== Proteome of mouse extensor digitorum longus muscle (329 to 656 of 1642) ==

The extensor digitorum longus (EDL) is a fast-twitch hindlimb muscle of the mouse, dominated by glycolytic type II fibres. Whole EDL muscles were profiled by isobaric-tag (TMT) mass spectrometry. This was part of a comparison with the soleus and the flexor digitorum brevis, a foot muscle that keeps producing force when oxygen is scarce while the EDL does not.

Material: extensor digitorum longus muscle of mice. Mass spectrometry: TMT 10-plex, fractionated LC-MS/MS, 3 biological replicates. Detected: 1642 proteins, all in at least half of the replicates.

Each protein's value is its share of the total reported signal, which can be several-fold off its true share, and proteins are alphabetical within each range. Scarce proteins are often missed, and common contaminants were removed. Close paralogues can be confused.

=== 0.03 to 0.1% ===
  Adk
  Ahcy
  Atl2
  Atp1b1
  Atp5f1d
  Bcap31
  Cdh13
  Cfl1
  Cox7a1
  Ech1
  Eef1a1
  Ehd2
  Eno2
  Fermt2
  Fkbp3
  Fundc2
  Gc
  Gdi2
  Glo1
  Gsn
  H1-0
  H1-5
  Hibch
  Hnrnpu
  Me1
  Msn
  Ndufb7
  Ndufs7
  Pcmt1
  Pdhx
  Pdlim1
  Phkg1
  Ppa1
  Ppp2ca
  Rack1
  Rpl13
  Rpl17
  Rpl6
  Rplp0
  Rplp2
  Rps16
  Rps25
  Spr
  Synpo
  Tecr
  Tgm2
  Tuba8
  Ube2l3
  Xirp2

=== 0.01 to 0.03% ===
  Aars1
  Abce1
  Acta2
  Actn4
  Ahsg
  Aimp1
  Ak3
  Akr1a1
  Ank1
  Ankrd2
  Anxa4
  Anxa7
  Apoa4
  Apoo
  Apool
  Arhgdia
  Asrgl1
  Atic
  Atp1a1
  Atp1b2
  Atp5f1e
  Bcap29
  Bcat2
  C1qbp
  Ca2
  Camk2g
  Cand2
  Canx
  Cap2
  Capn1
  Capn2
  Capzb
  Carnmt1
  Cast
  Cat
  Cav1
  Cav3
  Cavin2
  Cavin4
  Cct2
  Cct3
  Cct4
  Cct5
  Cct6a
  Cct7
  Cd36
  Cdc42
  Clip1
  Cltb
  Cndp2
  Coq6
  Coq9
  Cox7c
  Cpt2
  Cryab
  Cstb
  Ctsb
  Ctsd
  Cyb5r3
  Czib
  Dag1
  Dars1
  Dbi
  Dcun1d2
  Ddx3x
  Dnaja2
  Dnaja4
  Dnm1l
  Dpp3
  Dpt
  Dpysl2
  Dtna
  Eci2
  Eef1b
  Eef1d
  Eif3j2
  Eif4b
  Eif4g1
  Eif4h
  Elob
  Eloc
  Eml1
  Epb41l2
  Epdr1
  Esd
  F13a1
  Fgb
  Fgg
  Fxr1
  Gars1
  Gart
  Gbe1
  Glrx3
  Glul
  Gmpr
  Gpd1l
  Gpx3
  Gpx4
  Gstm5
  Gsto1
  H2ac8
  Hagh
  Hint1
  Hnrnpk
  Hnrnpl
  Hsd17b10
  Hsd17b4
  Hsp90aa1
  Hspb7
  Hspb8
  Inmt
  Ipo5
  Jsrp1
  Kera
  Klhl40
  Kpnb1
  Lap3
  Letm1
  Lonp1
  Lta4h
  Lypla1
  Mapt
  Mavs
  Mcu
  Mlec
  Mpz
  Mtch2
  Mthfd1
  Mup2
  Myl6
  Myoc
  Myoz3
  Mypn
  Ndufa12
  Ndufa13
  Ndufa5
  Ndufab1
  Ndufb1
  Ndufb3
  Ndufb4
  Ndufb9
  Ndufc2
  Ndufs5
  Ndufs6
  Ndufv3
  Nebl
  Nefl
  Nexn
  Nid1
  Npm1
  Nsfl1c
  Ogn
  Oplah
  Pa2g4
  Pc
  Pcbp1
  Pcca
  Pdcd6ip
  Pdia6
  Pdk2
  Pdlim7
  Pdp1
  Pfn2
  Pgd
  Pgm5
  Phpt1
  Ppib
  Ppp2r2a
  Prep
  Prkar1a
  Psap
  Psma1
  Psma3
  Psma4
  Psma6
  Psma7
  Psmb2
  Psmb7
  Psmc2
  Psmc3
  Psmc4
  Psmc5
  Psmc6
  Psmd1
  Psmd13
  Psmd2
  Psmd3
  Psmd6
  Qdpr
  Rab10
  Rab11b
  Rab18
  Rab2a
  Rab7a
  Rac1
  Rad23a
  Rars1
  Reep5
  Rhoa
  Rpl10
  Rpl10a
  Rpl12
  Rpl18
  Rpl19
  Rpl23a
  Rpl24
  Rpl26
  Rpl27
  Rpl30
  Rpl37
  Rpl7
  Rpl7a
  Rpl8
  Rpn1
  Rps11
  Rps12
  Rps13
  Rps18
  Rps19
  Rps2
  Rps21
  Rps4x
  Rps5
  Rps6
  Rps7
  Rps8
  Rps9
  Rpsa
  Rrbp1
  Rsu1
  Rtcb
  Rtn2
  Samm50
  Sar1b
  Scp2
  Scrn3
  Selenbp1
  Serpina1a
  Serpina1e
  Serpinf1
  Sgcd
  Slc25a20
  Slc25a5
  Slmap
  Smtnl1
  St13
  Stat5b
  Stim1
  Sun2
  Tagln2
  Taldo1
  Tcap
  Tcp1
  Tfam
  Tgfbi
  Thop1
  Tln2
  Tmem38a
  Tmpo
  Tomm70
  Tpm4
  Tpp2
  Trap1
  Ttr
  Tuba1b
  Tubb4b
  Txnrd1
  Ube2m
  Ube2n
  Uggt1
  Uqcrh
  Uqcrq
  Usp5
  Vapb
  Vps35
  Vwa5a
  Xirp1
  Yars1
  Ykt6